## Proteome of mouse 4-cell embryos (1 to 230 of 1381)

Whole mouse embryos at the 4-cell cleavage stage were collected, stripped of the zona pellucida and analysed by label-free mass spectrometry. By this stage the embryonic genome is active, but much of the protein content is still inherited from the egg.

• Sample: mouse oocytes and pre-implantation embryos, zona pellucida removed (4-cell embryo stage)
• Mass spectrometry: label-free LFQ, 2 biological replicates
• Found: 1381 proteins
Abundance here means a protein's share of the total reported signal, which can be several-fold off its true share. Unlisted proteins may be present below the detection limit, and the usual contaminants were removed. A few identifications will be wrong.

• Padi6  12%
• Ldhb  10%
• Uchl1  4.8%
• Nlrp14  3.8%
• Nlrp5  3.2%
• Prdx1  2.4%
• Tle6  2.1%
• Dnmt1  2.1%
• Tuba1c  1.7%
• Khdc3  1.7%
• Actg1  1.7%
• Rps27a/Ubb/Ubc  1.6%
• Uhrf1  1.5%
• Ooep  1.4%
• Ywhaz  1.3%
• Bpgm  1.2%
• Hspa8  1.1%
• Eef1a1  1.1%
• Hsp90b1  1%
• Pkm  0.97%
• Nlrp4f  0.89%
• Tubb4b  0.82%
• Skp1  0.8%
• Prdx2  0.8%
• Pla2g4c  0.75%
• Spin1  0.72%
• Hsp90aa1  0.71%
• Pecr  0.7%
• Cltc  0.66%
• G6pdx  0.64%
• Zbed3  0.58%
• Cfl1  0.57%
• Akr1b1  0.54%
• Prdx4  0.53%
• Npm2  0.5%
• Rdx  0.46%
• Ywhag  0.44%
• Pebp1  0.42%
• Anxa7  0.42%
• Sod1  0.4%
• Gapdh  0.39%
• Ckb  0.39%
• Hspa5  0.38%
• Ddb1  0.36%
• Hspd1  0.35%
• Nlrp9b  0.35%
• Cul1  0.34%
• Gyg1  0.34%
• Nudt5  0.31%
• Pdia3  0.3%
• Gdpd1  0.3%
• Gdi2  0.29%
• Aldh2  0.29%
• Ran  0.28%
• Cryl1  0.28%
• Ppia  0.28%
• Rab14  0.27%
• Aldh7a1  0.27%
• Oas1c  0.26%
• Uba1  0.26%
• Gstm5  0.26%
• Mtmr14  0.25%
• Eef2  0.25%
• Mvp  0.24%
• Aldh9a1  0.23%
• Ube2d3  0.22%
• Atp5f1a  0.21%
• Aldoa  0.2%
• Myh9  0.2%
• Tubb2a  0.2%
• Ywhaq  0.19%
• Mdh2  0.19%
• Ggct  0.19%
• Pdcd6ip  0.19%
• Cand1  0.18%
• Gsta4  0.17%
• Prdx5  0.17%
• Atp5f1b  0.16%
• Ywhae  0.16%
• Arhgdia  0.16%
• Hspe1  0.16%
• Nlrp4a  0.16%
• Vcp  0.15%
• Eif4a1  0.15%
• Slc25a5  0.14%
• Plaa  0.14%
• Akr1a1  0.14%
• Bcl2l10  0.14%
• Hsph1  0.14%
• Eno1  0.13%
• Oas1d  0.13%
• Rab1a  0.13%
• Marchf5  0.13%
• Paox  0.13%
• Ecpas  0.13%
• Hsp90ab1  0.13%
• Stip1  0.13%
• Acat1  0.12%
• Nipsnap2  0.12%
• Rab6a/Rab6b  0.12%
• Aass  0.12%
• Nlrp4b  0.12%
• Hspa4  0.12%
• Lcp1  0.11%
• Anxa6  0.11%
• Dld  0.11%
• Calr  0.11%
• Vdac3  0.11%
• P4hb  0.11%
• Rab11b/Rab11a  0.11%
• Nsf  0.1%
• Apeh  0.1%
• Flnb  0.1%
• H4c1  0.1%
• St13  0.1%
• Cfl2  0.099%
• Rab2a  0.098%
• Actn4  0.097%
• Adss2  0.096%
• Hspa9  0.096%
• Rufy1  0.095%
• Rab7a  0.093%
• Ldhc  0.093%
• Ogdh  0.091%
• Eea1  0.089%
• Hist1h2bp/H2bc12/H2bc3/…  0.089%
• Hist1h2af/H2ac12/H2ac15/…  0.088%
• Gmds  0.087%
• Ak4  0.085%
• Tkt  0.085%
• Kbtbd8  0.084%
• Phb1  0.083%
• Cct2  0.082%
• Pfn1  0.082%
• Ywhab  0.081%
• Copa  0.081%
• Ube2k  0.08%
• Dstn  0.08%
• Nap1l4  0.079%
• Pgk1  0.078%
• Kpnb1  0.076%
• Gda  0.076%
• Tcp1  0.076%
• Otub1  0.075%
• Tomm34  0.072%
• Tbc1d15  0.071%
• Acox3  0.07%
• Park7  0.07%
• Wdr1  0.069%
• Kpna2  0.069%
• Rab3d  0.068%
• Dync1h1  0.067%
• Ezhip  0.067%
• Usp9x  0.067%
• Impdh2  0.067%
• Dnm1l  0.067%
• Ddx19a  0.066%
• H3c2/H3c1  0.066%
• Phb2  0.065%
• Immt  0.065%
• Pgs1  0.065%
• Pdia6  0.064%
• Cct6a  0.064%
• Cops4  0.063%
• Cct3  0.063%
• Cct8  0.063%
• Cct7  0.062%
• Eef1g  0.062%
• Tpt1  0.062%
• Cct4  0.061%
• Rab21  0.06%
• Cct5  0.059%
• Ywhah  0.059%
• Ppib  0.058%
• Fabp5  0.056%
• Psmd5  0.056%
• Vapa  0.056%
• Eloc  0.056%
• Thop1  0.055%
• Elob  0.054%
• Ube2m  0.053%
• Lonp1  0.053%
• Miox  0.052%
• Glrx  0.052%
• Tpi1  0.051%
• Idh3a  0.051%
• Echs1  0.05%
• Dcakd  0.049%
• Gstp1/Gstp2  0.049%
• Arg2  0.048%
• Tuba4a  0.048%
• Gpi  0.048%
• Ncl  0.047%
• Uchl3/Uchl4  0.047%
• Copb2  0.047%
• Sugt1  0.047%
• Nudc  0.046%
• Pls1  0.046%
• Mdh1  0.045%
• Cul4b  0.045%
• Ak2  0.045%
• Arpc4  0.045%
• Mthfd1  0.044%
• Myh11  0.044%
• Mgst3  0.044%
• Pdcd5  0.044%
• Ap1b1  0.044%
• Dynll2  0.044%
• Cox4i1  0.044%
• Atp6v1a  0.043%
• Arl8b  0.043%
• Slc25a31  0.043%
• Fbxw15  0.043%
• Dnaja2  0.042%
• Cycs  0.041%
• Hsd17b4  0.041%
• Tuba3a  0.041%
• Copb1  0.041%
• Arf1/Arf3/Arf2  0.041%
• Cs  0.041%
• Mecr  0.04%
• Slc25a3  0.04%
• Afg3l2  0.04%
• Atp5po  0.04%
• Nlrp9a  0.04%
• Tubb6  0.039%
• Pcna  0.038%
• Cisd1  0.038%
• Dppa5a  0.038%
• Vamp7  0.038%

Padi6 and Ldhb remain the most abundant proteins, followed by Uchl1 and the maternal NLRP proteins Nlrp14 and Nlrp5. Cullin-1 and Skp1, parts of SCF ubiquitin ligases, appear among the abundant proteins alongside ubiquitin.